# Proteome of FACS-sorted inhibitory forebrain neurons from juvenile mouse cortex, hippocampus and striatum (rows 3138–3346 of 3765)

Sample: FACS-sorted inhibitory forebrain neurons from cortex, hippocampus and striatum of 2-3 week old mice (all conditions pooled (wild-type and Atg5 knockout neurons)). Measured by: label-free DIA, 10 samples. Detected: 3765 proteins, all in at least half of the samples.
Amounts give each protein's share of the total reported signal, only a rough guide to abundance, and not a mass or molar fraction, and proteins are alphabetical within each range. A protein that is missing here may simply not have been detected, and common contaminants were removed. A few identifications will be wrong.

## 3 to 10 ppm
Aamdc – Mth938 domain-containing protein
Aatf – Protein AATF
Abcb8 – Mitochondrial potassium channel ATP-binding subunit
Adh1 – Alcohol dehydrogenase 1
Aftph – Aftiphilin
Agap2 – Arf-GAP with GTPase, ANK repeat and PH domain-containing protein 2
Ahdc1 – Transcription factor Gibbin
Ak4 – Adenylate kinase 4, mitochondrial
Akap10 – A-kinase anchor protein 10, mitochondrial
Akt1 – RAC-alpha serine/threonine-protein kinase
Angel2 – Protein angel homolog 2
Ankrd46 – Ankyrin repeat domain-containing protein 46
Anxa11 – Annexin A11
Arhgap32 – Rho GTPase-activating protein 32
Atg16l1 – Autophagy-related protein 16-1
Atm – Serine-protein kinase ATM
Atp2b4 – Plasma membrane calcium-transporting ATPase 4
Bcs1l – Mitochondrial chaperone BCS1
Bmp2k – BMP-2-inducible protein kinase
Bnip3l – BCL2/adenovirus E1B 19 kDa protein-interacting protein 3-like
Borcs5 – BLOC-1-related complex subunit 5
Ccdc43 – Coiled-coil domain-containing protein 43
Ccdc86 – Coiled-coil domain-containing protein 86
Ccs – Copper chaperone for superoxide dismutase
Cdc27 – Cell division cycle protein 27 homolog
Cdc37l1 – Hsp90 co-chaperone Cdc37-like 1
Cdk17 – Cyclin-dependent kinase 17
Cdk5rap3 – CDK5 regulatory subunit-associated protein 3
Chaf1b – Chromatin assembly factor 1 subunit B
Chkb – Choline/ethanolamine kinase
Chp1 – Calcineurin B homologous protein 1
Cic – Protein capicua homolog
Cisd1 – CDGSH iron-sulfur domain-containing protein 1
Clu – Clusterin
Cog5 – Conserved oligomeric Golgi complex subunit 5
Cpne6 – Copine-6
Cpsf4 – Cleavage and polyadenylation specificity factor subunit 4
Crkl – Crk-like protein
Ctnna1 – Catenin alpha-1
Ctnnd2 – Catenin delta-2
Ctu2 – Cytoplasmic tRNA 2-thiolation protein 2
Cyld – Ubiquitin carboxyl-terminal hydrolase CYLD
Cyria – CYFIP-related Rac1 interactor A
Dcaf5 – DDB1- and CUL4-associated factor 5
Dcun1d1 – DCN1-like protein 1
Ddx51 – ATP-dependent RNA helicase DDX51
Diras2 – GTP-binding protein Di-Ras2
Dnajb12 – DnaJ homolog subfamily B member 12
Dnajc10 – DnaJ homolog subfamily C member 10
Dpp8 – Dipeptidyl peptidase 8
Dpp9 – Dipeptidyl peptidase 9
Eif2b4 – Translation initiation factor eIF2B subunit delta
Elf2 – ETS-related transcription factor Elf-2
Emg1 – Ribosomal RNA small subunit methyltransferase NEP1
Eno3 – Beta-enolase
Eny2 – Transcription and mRNA export factor ENY2
Epn1 – Epsin-1
Epn2 – Epsin-2
Eps15 – Epidermal growth factor receptor substrate 15
Erc1 – ELKS/Rab6-interacting/CAST family member 1
Extl2 – Exostosin-like 2
Fam114a2 – Protein FAM114A2
Fam171a2 – Protein FAM171A2
Fbxl16 – F-box/LRR-repeat protein 16
Flii – Protein flightless-1 homolog
Fnbp4 – Formin-binding protein 4
Fndc3a – Fibronectin type-III domain-containing protein 3A
Fry – Protein furry homolog
Fv1 – Friend virus susceptibility protein 1
Galk2 – N-acetylgalactosamine kinase
Gcc2 – GRIP and coiled-coil domain-containing protein 2
Gmip – GEM-interacting protein
Gmppa – Mannose-1-phosphate guanylyltransferase regulatory subunit alpha
Gnl3 – Guanine nucleotide-binding protein-like 3
Gnpda2 – Glucosamine-6-phosphate deaminase 2
Gpatch8 – G patch domain-containing protein 8
Gramd1a – Protein Aster-A
Grid2ip – Delphilin
Gucy1b1 – Guanylate cyclase soluble subunit beta-1
Hddc2 – 5'-deoxynucleotidase HDDC2
Homer1 – Homer protein homolog 1
Hspa1b/Hspa1a – Heat shock 70 kDa protein 1B
Igbp1 – Immunoglobulin-binding protein 1
Ikbkb – Inhibitor of nuclear factor kappa-B kinase subunit beta
Ints2 – Integrator complex subunit 2
Irf3 – Interferon regulatory factor 3
Itm2c – Integral membrane protein 2C
Jmy – Junction-mediating and -regulatory protein
Kat6a – Histone acetyltransferase KAT6A
Kdm1b – Lysine-specific histone demethylase 1B
Kdm5a – Lysine-specific demethylase 5A
Kiaa0319l – Dyslexia-associated protein KIAA0319-like protein
Kpna2 – Importin subunit alpha-1
Leng8 – Leukocyte receptor cluster member 8 homolog
Maco1 – Macoilin
Man1a1 – Mannosyl-oligosaccharide 1,2-alpha-mannosidase IA
Man2c1 – Alpha-mannosidase 2C1
Map3k4 – Mitogen-activated protein kinase kinase kinase 4
Mcmbp – Mini-chromosome maintenance complex-binding protein
Meak7 – MTOR-associated protein MEAK7
Mical3 – [F-actin]-monooxygenase MICAL3
Mier1 – Mesoderm induction early response protein 1
Mios – GATOR2 complex protein MIOS
Mog – Myelin-oligodendrocyte glycoprotein
Mpnd – MPN domain-containing protein
Mpp2 – MAGUK p55 subfamily member 2
Mre11 – Double-strand break repair protein MRE11
Mrgbp – MRG/MORF4L-binding protein
Mrpl18 – Large ribosomal subunit protein uL18m
Mrps26 – Small ribosomal subunit protein mS26
Msh3 – DNA mismatch repair protein Msh3
Msl3 – MSL complex subunit 3
Naa10 – N-alpha-acetyltransferase 10
Ncoa2 – Nuclear receptor coactivator 2
Ncor1 – Nuclear receptor corepressor 1
Ndc1 – Nucleoporin NDC1
Ndufaf4 – NADH dehydrogenase [ubiquinone] 1 alpha subcomplex assembly factor 4
Nedd1 – Protein NEDD1
Nkrf – NF-kappa-B-repressing factor
Noc2l – Nucleolar complex protein 2 homolog
Nt5c3a – Cytosolic 5'-nucleotidase 3A
Nufip2 – FMR1-interacting protein NUFIP2
Nup188 – Nucleoporin NUP188
Oplah – 5-oxoprolinase
Pdlim4 – PDZ and LIM domain protein 4
Pdlim5 – PDZ and LIM domain protein 5
Phrf1 – PHD and RING finger domain-containing protein 1
Phyhip – Phytanoyl-CoA hydroxylase-interacting protein
Pik3r4 – Phosphoinositide 3-kinase regulatory subunit 4
Plcb3 – 1-phosphatidylinositol 4,5-bisphosphate phosphodiesterase beta-3
Plcg2 – 1-phosphatidylinositol 4,5-bisphosphate phosphodiesterase gamma-2
Plec – Plectin
Polr2e – DNA-directed RNA polymerases I, II, and III subunit RPABC1
Polr3c – DNA-directed RNA polymerase III subunit RPC3
Ppp2r5a – Serine/threonine-protein phosphatase 2A 56 kDa regulatory subunit alpha isoform
Ppp2r5b – Serine/threonine-protein phosphatase 2A 56 kDa regulatory subunit beta isoform
Prkacb – cAMP-dependent protein kinase catalytic subunit beta
Prkdc – DNA-dependent protein kinase catalytic subunit
Prmt3 – Protein arginine N-methyltransferase 3
Prpf18 – Pre-mRNA-splicing factor 18
Prpf39 – Pre-mRNA-processing factor 39
Prrc2b – Protein PRRC2B
Pwwp3a – PWWP domain-containing DNA repair factor 3A
Rab12 – Ras-related protein Rab-12
Ranbp10 – Ran-binding protein 10
Rbm33 – RNA-binding protein 33
Rcn2 – Reticulocalbin-2
Rftn2 – Raftlin-2
Rmdn1 – Regulator of microtubule dynamics protein 1
Rogdi – Protein rogdi homolog
Rpp30 – Ribonuclease P protein subunit p30
Rps6kb2 – Ribosomal protein S6 kinase beta-2
Rsrc2 – Arginine/serine-rich coiled-coil protein 2
Samd4b – Protein Smaug homolog 2
Sars2 – Serine--tRNA ligase, mitochondrial
Scai – Protein SCAI
Scn9a – Sodium channel protein type 9 subunit alpha
Sepsecs – O-phosphoseryl-tRNA(Sec) selenium transferase
Sgtb – Small glutamine-rich tetratricopeptide repeat-containing protein beta
Sh2b1 – SH2B adapter protein 1
Shoc2 – Leucine-rich repeat protein SHOC-2
Sipa1l1 – Signal-induced proliferation-associated 1-like protein 1
Slc25a23 – Mitochondrial adenyl nucleotide antiporter SLC25A23
Smarcd2 – SWI/SNF-related matrix-associated actin-dependent regulator of chromatin subfamily D member 2
Smarcd3 – SWI/SNF-related matrix-associated actin-dependent regulator of chromatin subfamily D member 3
Smg1 – Serine/threonine-protein kinase SMG1
Snx15 – Sorting nexin-15
Sparc – SPARC
Sptlc2 – Serine palmitoyltransferase 2
St8sia3 – Alpha-N-acetylneuraminate alpha-2,8-sialyltransferase ST8SIA3
Stam – Signal transducing adapter molecule 1
Stam2 – Signal transducing adapter molecule 2
Stambp – STAM-binding protein
Syne1 – Nesprin-1
Szrd1 – SUZ RNA-binding domain-containing
Tab1 – TGF-beta-activated kinase 1 and MAP3K7-binding protein 1
Taf6l – TAF6-like RNA polymerase II p300/CBP-associated factor-associated factor 65 kDa subunit 6L
Taok3 – Serine/threonine-protein kinase TAO3
Tapt1 – Transmembrane anterior posterior transformation protein 1
Tcaf1 – TRPM8 channel-associated factor 1
Tmem126a – Transmembrane protein 126A
Tmod3 – Tropomodulin-3
Tp53rkb – EKC/KEOPS complex subunit Tp53rkb
Tpm2 – Tropomyosin beta chain
Ttc33 – Tetratricopeptide repeat protein 33
Ttc4 – Tetratricopeptide repeat protein 4
Txnrd2 – Thioredoxin reductase 2, mitochondrial
Ubap2 – Ubiquitin-associated protein 2
Ubqln4 – Ubiquilin-4
Ubr1 – E3 ubiquitin-protein ligase UBR1
Usp8 – Ubiquitin carboxyl-terminal hydrolase 8
Utp18 – U3 small nucleolar RNA-associated protein 18 homolog
Utp20 – Small subunit processome component 20 homolog
Vezt – Vezatin
Vma22 – Vacuolar ATPase assembly protein VMA22
Vps28 – Vacuolar protein sorting-associated protein 28 homolog
Vwa8 – von Willebrand factor A domain-containing protein 8
Washc2 – WASH complex subunit 2
Wdr4 – tRNA (guanine-N(7)-)-methyltransferase non-catalytic subunit WDR4
Wdr46 – WD repeat-containing protein 46
Xpot – Exportin-T
Yju2 – Splicing factor YJU2
Zbtb33 – Transcriptional regulator Kaiso
Zfta – Zinc finger translocation-associated protein
Zhx3 – Zinc fingers and homeoboxes protein 3
Zkscan3 – Zinc finger protein with KRAB and SCAN domains 3
Znf280d – Zinc finger protein 280D
Znf608 – Zinc finger protein 608
Zw10 – Centromere/kinetochore protein zw10 homolog